**TG 22:6_44:6**

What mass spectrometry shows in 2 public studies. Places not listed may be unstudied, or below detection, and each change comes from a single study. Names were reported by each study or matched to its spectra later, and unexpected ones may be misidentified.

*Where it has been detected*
liver tumor (Mus musculus)	1 study

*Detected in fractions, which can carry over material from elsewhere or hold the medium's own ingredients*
SH-SY5Y cells, endolysosomes (Homo sapiens)	1 study

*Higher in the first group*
tumor vs adjacent liver, high fat diet with diethylnitrosamine, in hepatocellular carcinoma tumor tissue of adult male C57BL/6N mice vs liver of adult male C57BL/6N mice: 8.8-fold (n=4)